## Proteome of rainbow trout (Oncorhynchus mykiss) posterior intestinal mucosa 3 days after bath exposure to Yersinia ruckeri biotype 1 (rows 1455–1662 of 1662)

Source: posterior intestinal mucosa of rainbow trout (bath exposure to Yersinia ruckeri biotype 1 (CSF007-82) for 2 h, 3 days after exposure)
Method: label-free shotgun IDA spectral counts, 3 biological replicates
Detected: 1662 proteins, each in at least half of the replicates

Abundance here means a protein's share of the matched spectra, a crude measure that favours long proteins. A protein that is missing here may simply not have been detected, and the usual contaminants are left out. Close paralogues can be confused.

| gene or accession | description | amount (ppm) | detected in |
| --- | --- | --- | --- |
| A0A8C7VQX0 | Fibrinogen C-terminal domain-containing protein | 83 | 3/3 |
| LOC110517081 | Anaphase-promoting complex subunit 4 WD40 domain-containing protein | 83 | 3/3 |
| ctsz | Cathepsin Z | 83 | 3/3 |
| hao2 | (S)-2-hydroxy-acid oxidase | 83 | 3/3 |
| LOC110526713 | LRP chaperone MESD | 83 | 3/3 |
| APOC-Ib | Apolipoprotein C Ib | 83 | 3/3 |
| GSONMT00045863001 | Aspartate aminotransferase | 83 | 3/3 |
| GSONMT00025907001 | Gelsolin | 83 | 3/3 |
| GSONMT00009768001 | Major vault protein | 83 | 3/3 |
| GSONMT00080928001 | Uncharacterized protein | 83 | 3/3 |
| LOC110498317 | Ribose-5-phosphate isomerase | 83 | 3/3 |
| A0A8K9WLX6 | Annexin | 83 | 3/3 |
| rsu1 | Ras suppressor protein 1 | 83 | 3/3 |
| GSONMT00037182001 | Crystallin, zeta (quinone reductase) | 83 | 3/3 |
| GSONMT00049183001 | NADH dehydrogenase [ubiquinone] iron-sulfur protein 2, mitochondrial | 83 | 3/3 |
| LOC110509478 | Acetyltransferase component of pyruvate dehydrogenase complex | 83 | 3/3 |
| A0A8C7QLK1 | non-specific serine/threonine protein kinase | 83 | 3/3 |
| ktn1 | Kinectin 1 | 83 | 3/3 |
| LOC110523965 | UV excision repair protein RAD23 | 83 | 3/3 |
| cp | ferroxidase | 82 | 2/3 |
| LOC110517593 | Phosphomannomutase | 81 | 2/3 |
| LOC110492745 | Microtubule-associated protein RP/EB family member 1 | 81 | 2/3 |
| GSONMT00001306001 | Ig-like domain-containing protein | 81 | 2/3 |
| GSONMT00010169001 | Dihydropteridine reductase | 81 | 2/3 |
| LOC110487430 | Elongation factor Tu | 81 | 2/3 |
| GSONMT00078529001 | Ras-related protein Rab-6A | 81 | 2/3 |
| GSONMT00057275001 | Ras-related protein Rab-25 | 81 | 2/3 |
| GSONMT00077952001 | Phosphoglucomutase-1 | 81 | 2/3 |
| GSONMT00047226001 | Prolyl endopeptidase | 81 | 2/3 |
| GSONMT00076323001 | NHL repeat-containing protein 3 | 81 | 2/3 |
| LOC110493394 | NADP-dependent oxidoreductase domain-containing protein | 81 | 2/3 |
| Mrp2 | Multidrug resistance associated protein 2 | 81 | 2/3 |
| LOC110502286 | Thioredoxin-dependent peroxide reductase, mitochondrial | 81 | 2/3 |
| GSONMT00073471001 | Calreticulin | 81 | 2/3 |
| LOC110491241 | ATP synthase subunit g | 81 | 2/3 |
| GSONMT00072644001 | palmitoyl-protein hydrolase | 81 | 2/3 |
| LOC110537062 | COP9 signalosome complex subunit 4 | 81 | 2/3 |
| GSONMT00078158001 | ATP synthase subunit g | 81 | 2/3 |
| GSONMT00063562001 | Ketimine reductase mu-crystallin | 81 | 2/3 |
| NDUC2 | NADH dehydrogenase [ubiquinone] 1 subunit C2 | 81 | 2/3 |
| LOC110531518 | Astrocytic phosphoprotein PEA-15 | 80 | 2/3 |
| gnsb | N-acetylglucosamine-6-sulfatase | 80 | 2/3 |
| LOC118936477 | Structural maintenance of chromosomes protein | 80 | 2/3 |
| comtd1 | Catechol-O-methyltransferase domain containing 1 | 80 | 2/3 |
| prrc1 | Proline-rich coiled-coil 1 | 80 | 2/3 |
| A0A060WZP3 | E2 ubiquitin-conjugating enzyme | 80 | 2/3 |
| GSONMT00054284001 | Tropomyosin alpha-1 chain | 80 | 2/3 |
| A0A8C7LX53 | Alpha-1,4 glucan phosphorylase | 80 | 2/3 |
| LOC110526035 | calcium/calmodulin-dependent protein kinase | 67 | 2/3 |
| GSONMT00068708001 | ADP-ribosylation factor-like protein 1 | 67 | 2/3 |
| GSONMT00041297001 | phosphoribosylformylglycinamidine synthase | 67 | 2/3 |
| serpinc1 | Antithrombin-III | 67 | 2/3 |
| GSONMT00029025001 | Pseudouridine-5'-phosphatase | 67 | 2/3 |
| mcm3 | DNA replication licensing factor MCM3 | 67 | 2/3 |
| GSONMT00005231001 | Copper transport protein ATOX1 | 67 | 2/3 |
| zgc:86598 | non-specific serine/threonine protein kinase | 67 | 2/3 |
| LOC110522591 | Serine/arginine-rich splicing factor 5 | 67 | 2/3 |
| LOC110497520 | Programmed cell death protein 4 | 67 | 2/3 |
| GSONMT00004372001 | Transcriptional activator protein Pur-beta | 67 | 2/3 |
| GSONMT00013312001 | Large ribosomal subunit protein uL18 | 67 | 2/3 |
| A0A8K9UNN3 | Isocitrate dehydrogenase | 66 | 2/3 |
| GSONMT00047219001 | Myosin motor domain-containing protein | 66 | 2/3 |
| GSONMT00060957001 | Tetraspanin | 66 | 2/3 |
| LOC110530871 | GIPC PDZ domain containing family, member 2 | 66 | 2/3 |
| GSONMT00019924001 | long-chain-fatty-acid--CoA ligase | 66 | 2/3 |
| LOC110509905 | Smoothelin a | 66 | 2/3 |
| ogna | Mimecan | 66 | 2/3 |
| LOC110509691 | Zmp:0000000846 | 66 | 2/3 |
| GSONMT00052254001 | PITH domain-containing protein | 66 | 2/3 |
| GSONMT00064453001 | Pterin-4-alpha-carbinolamine dehydratase | 66 | 2/3 |
| PBLD | Phenazine biosynthesis like protein domain containing | 66 | 2/3 |
| GSONMT00056947001 | Protein S100 | 66 | 2/3 |
| LOC110493767 | Kinesin light chain | 64 | 2/3 |
| A0A8K9WU31 | Glutaredoxin 3 | 64 | 2/3 |
| gss | Glutathione synthetase | 64 | 2/3 |
| LOC110515682 | chymotrypsin | 64 | 2/3 |
| GSONMT00016980001 | Plastin-2 | 64 | 2/3 |
| A0A8K9WMP3 | Tropomodulin 2 | 64 | 2/3 |
| A0A8C7V498 | RRM domain-containing protein | 64 | 2/3 |
| A0A8K9XJQ7 | Transketolase-like pyrimidine-binding domain-containing protein | 64 | 2/3 |
| GSONMT00077690001 | Ubiquitin carboxyl-terminal hydrolase | 64 | 2/3 |
| BUB3 | Mitotic checkpoint protein BUB3 | 64 | 2/3 |
| GSONMT00066480001 | Acyl-CoA dehydrogenase family member 11 | 64 | 2/3 |
| LOC110525398 | Osteoclast-stimulating factor 1 | 64 | 2/3 |
| GSONMT00036908001 | Uncharacterized protein | 64 | 2/3 |
| micu2 | EF-hand domain-containing protein | 64 | 2/3 |
| GSONMT00067624001 | Protein transport protein SEC23 | 64 | 2/3 |
| GSONMT00001794001 | Transforming protein RhoA | 63 | 3/3 |
| GSONMT00000457001 | C-terminal binding protein 1 | 63 | 3/3 |
| slc25a11 | Mitochondrial 2-oxoglutarate/malate carrier protein | 63 | 3/3 |
| GSONMT00032804001 | Citrate synthase | 63 | 3/3 |
| GSONMT00026680001 | DnaJ homolog subfamily B member 9 | 63 | 3/3 |
| snrpb | Small nuclear ribonucleoprotein-associated protein | 63 | 3/3 |
| GSONMT00038488001 | Uncharacterized protein | 63 | 3/3 |
| LOC110493154 | Golgi apparatus protein 1 | 63 | 3/3 |
| GSONMT00072263001 | Nuclear migration protein nudC | 63 | 3/3 |
| A0A8C7QRQ3 | Cofilin 2 (muscle) | 63 | 3/3 |
| GSONMT00043886001 | Minor histocompatibility antigen H13 | 63 | 3/3 |
| LOC110534174 | NADH dehydrogenase [ubiquinone] 1 alpha subcomplex subunit 2 | 63 | 3/3 |
| LOC110490280 | NADH dehydrogenase [ubiquinone] 1 alpha subcomplex subunit 5 | 63 | 3/3 |
| LOC110496775 | Metadherin a | 63 | 3/3 |
| A0A8C7WL44 | Caldesmon 1b | 63 | 3/3 |
| GSONMT00025234001 | Nucleobindin-1 | 63 | 3/3 |
| GSONMT00053970001 | Calcium/calmodulin-dependent protein kinase II association-domain domain-containing protein | 63 | 3/3 |
| LOC110494176 | Canopy FGF signaling regulator 2 | 63 | 3/3 |
| acin1a | SAP domain-containing protein | 63 | 3/3 |
| A0A8C7WLE2 | thioredoxin-dependent peroxiredoxin | 63 | 3/3 |
| A0A8C7PM43 | Calpastatin | 63 | 3/3 |
| LOC110497565 | Thioredoxin-related transmembrane protein 1 | 63 | 3/3 |
| GSONMT00028802001 | ApoA-I-binding protein 2 | 63 | 3/3 |
| LOC110532659 | Coatomer subunit zeta | 63 | 3/3 |
| LOC110498002 | MARCKS-like 1a | 63 | 3/3 |
| GSONMT00034806001 | Proteasome subunit beta | 63 | 3/3 |
| A0A8C7TGT8 | RRM domain-containing protein | 63 | 3/3 |
| aldh5a1 | Succinate-semialdehyde dehydrogenase | 63 | 3/3 |
| GSONMT00035668001 | Prostaglandin E synthase 3 | 63 | 3/3 |
| GSONMT00022769001 | SH2 domain-containing protein | 63 | 3/3 |
| LOC110505499 | Actin, alpha cardiac muscle 1 | 63 | 3/3 |
| PSA6 | Proteasome subunit alpha type | 63 | 3/3 |
| GSONMT00050264001 | trypsin | 63 | 3/3 |
| GSONMT00030982001 | Eukaryotic translation initiation factor 4H | 63 | 3/3 |
| LOC110490261 | Single-stranded DNA binding protein 1 | 63 | 3/3 |
| DHX15 | ATP-dependent RNA helicase DHX15 | 63 | 3/3 |
| LOC110531513 | FACT complex subunit | 63 | 3/3 |
| fubp1 | Far upstream element (FUSE) binding protein 1 | 63 | 3/3 |
| GSONMT00076937001 | Serine/threonine-protein phosphatase | 63 | 3/3 |
| GSONMT00066928001 | MIF4G domain-containing protein | 63 | 3/3 |
| LOC110524187 | BOS complex subunit NCLN | 63 | 3/3 |
| zgc:152830 | DNA sliding clamp PCNA | 63 | 3/3 |
| GSONMT00031405001 | Importin subunit beta-1/Transportin-1-like TPR repeats domain-containing protein | 63 | 3/3 |
| LOC110534338 | Programmed cell death protein 4 | 63 | 3/3 |
| GSONMT00052858001 | T-complex protein 1 subunit delta | 63 | 3/3 |
| eif4eb | Eukaryotic translation initiation factor 4eb | 63 | 3/3 |
| GSONMT00047167001 | Cleavage and polyadenylation specificity factor subunit 5 | 63 | 3/3 |
| LOC110507769 | Glyoxalase domain-containing protein 4 | 63 | 3/3 |
| GSONMT00076138001 | Prefoldin subunit 5 | 63 | 3/3 |
| LOC110489677 | H(+)-transporting two-sector ATPase | 63 | 3/3 |
| zgc:56585 | 15-hydroxyprostaglandin dehydrogenase | 63 | 3/3 |
| NDUV2 | NADH dehydrogenase [ubiquinone] flavoprotein 2, mitochondrial | 63 | 3/3 |
| iceberg 2 | Iceberg 2 protein | 63 | 3/3 |
| LOC110531574 | NADH dehydrogenase [ubiquinone] 1 beta subcomplex subunit 8, mitochondrial | 63 | 3/3 |
| vars1 | Valine--tRNA ligase | 63 | 3/3 |
| GSONMT00076435001 | RRM domain-containing protein | 63 | 3/3 |
| GSONMT00035618001 | CYRIA/CYRIB Rac1 binding domain-containing protein | 63 | 3/3 |
| GSONMT00005331001 | Flotillin | 63 | 3/3 |
| A0A8C7QJQ8 | Pyridoxal-dependent decarboxylase domain-containing protein 1 | 63 | 3/3 |
| upp1 | Uridine phosphorylase | 63 | 2/3 |
| cd18 | Integrin beta | 63 | 2/3 |
| LOC110491670 | Vesicle amine transport 1 | 63 | 2/3 |
| LOC110530424 | Desmoglein 2 | 63 | 2/3 |
| A0A8C7Q8W7 | Calponin-homology (CH) domain-containing protein | 63 | 2/3 |
| GSONMT00063460001 | Uncharacterized protein | 63 | 2/3 |
| LOC110493654 | RRM domain-containing protein | 63 | 2/3 |
| GSONMT00067386001 | Cytotoxic granule associated RNA binding protein TIA1 | 63 | 2/3 |
| A0A8K9WTC6 | Endonuclease domain-containing 1 protein-like | 63 | 2/3 |
| A0A8C7RL93 | Mitogen-activated protein kinase kinase kinase 4 | 63 | 2/3 |
| GSONMT00061108001 | Uncharacterized protein | 63 | 2/3 |
| dpysl2b | Dihydropyrimidinase like 2b | 63 | 2/3 |
| GSONMT00009523001 | Mesencephalic astrocyte-derived neurotrophic factor | 63 | 2/3 |
| GSONMT00005096001 | Uncharacterized protein | 63 | 2/3 |
| gapdh | Glyceraldehyde-3-phosphate dehydrogenase | 61 | 2/3 |
| cpt2 | Carnitine O-palmitoyltransferase 2, mitochondrial | 61 | 2/3 |
| cpox | Oxygen-dependent coproporphyrinogen-III oxidase, mitochondrial | 61 | 2/3 |
| LOC110508503 | Coatomer subunit alpha | 61 | 2/3 |
| LOC110486070 | Heme-binding protein soul4 | 61 | 2/3 |
| LOC110520467 | PDZ domain containing 1 | 61 | 2/3 |
| LOC110523600 | Endoplasmic reticulum chaperone BIP | 61 | 2/3 |
| LOC110522642 | Transmembrane p24 trafficking protein 10 | 61 | 2/3 |
| GSONMT00082803001 | Developmentally-regulated GTP-binding protein 1 | 61 | 2/3 |
| A0A8C7PLH7 | Twinfilin-1 | 61 | 2/3 |
| LOC110521778 | SCP2 domain-containing protein | 61 | 2/3 |
| LOC110501592 | Scaffold attachment factor B | 61 | 2/3 |
| GSONMT00051064001 | Elongin-C | 61 | 2/3 |
| A0A8C7SPW3 | Synaptosomal-associated protein | 61 | 2/3 |
| GSONMT00019933001 | NADH dehydrogenase [ubiquinone] 1 alpha subcomplex subunit 10, mitochondrial | 61 | 2/3 |
| LOC110532721 | N-terminal amino-acid N(alpha)-acetyltransferase NatA | 61 | 2/3 |
| GSONMT00020125001 | K Homology domain-containing protein | 61 | 2/3 |
| ndufb3 | NADH dehydrogenase [ubiquinone] 1 beta subcomplex subunit 3 | 61 | 2/3 |
| GSONMT00017161001 | H/ACA ribonucleoprotein complex subunit | 61 | 2/3 |
| GSONMT00071793001 | glutathione transferase | 61 | 2/3 |
| GSONMT00047982001 | Serine hydroxymethyltransferase | 61 | 2/3 |
| GSONMT00081060001 | thioredoxin-disulfide reductase (NADPH) | 61 | 2/3 |
| LOC110532595 | 45 kDa calcium-binding protein | 61 | 2/3 |
| LOC110537902 | type I protein arginine methyltransferase | 61 | 2/3 |
| LOC110523046 | Sodium/potassium-transporting ATPase subunit beta | 60 | 2/3 |
| A0A8K9WRS1 | Tumor protein p53 binding protein, 1 | 60 | 2/3 |
| GSONMT00067886001 | Rhodanese domain-containing protein | 60 | 2/3 |
| LOC110505425 | hydroxymethylglutaryl-CoA lyase | 60 | 2/3 |
| A0A8C7TQQ7 | Spectrin, beta, non-erythrocytic 5 | 60 | 2/3 |
| kyat1 | Kynurenine--oxoglutarate transaminase 1 | 60 | 2/3 |
| c12h11orf54 | DUF1907 domain-containing protein | 60 | 2/3 |
| GSONMT00046302001 | Calpain catalytic domain-containing protein | 60 | 2/3 |
| GSONMT00000420001 | Cystein proteinase inhibitor protein salarin | 60 | 2/3 |
| LOC110533950 | H/ACA ribonucleoprotein complex subunit DKC1 | 60 | 2/3 |
| thnsl2 | Threonine synthase-like 2 | 60 | 2/3 |
| GSONMT00021826001 | Tricarboxylate transport protein, mitochondrial | 60 | 2/3 |
| GSONMT00066976001 | t-SNARE coiled-coil homology domain-containing protein | 60 | 2/3 |
| smpdl3b | Acid sphingomyelinase-like phosphodiesterase | 60 | 2/3 |
| LOC110513073 | Prune exopolyphosphatase | 60 | 2/3 |
| GSONMT00069374001 | EH domain-containing protein 1 | 60 | 2/3 |
| GSONMT00053538001 | Tyrosine-protein kinase | 60 | 2/3 |
| bsg | Basigin | 60 | 2/3 |
| A0A8C7WF12 | Glutamate carboxypeptidase 2 | 60 | 2/3 |
| GSONMT00044767001 | Dolichyl-diphosphooligosaccharide--protein glycosyltransferase 48 kDa subunit | 60 | 2/3 |
| LOC110502284 | Transmembrane 9 superfamily member | 60 | 2/3 |
| GSONMT00014454001 | Protein disulfide-isomerase A5 | 60 | 2/3 |
| acadvl | Very long-chain specific acyl-CoA dehydrogenase, mitochondrial | 60 | 2/3 |
| rtraf | RNA transcription, translation and transport factor protein | 60 | 2/3 |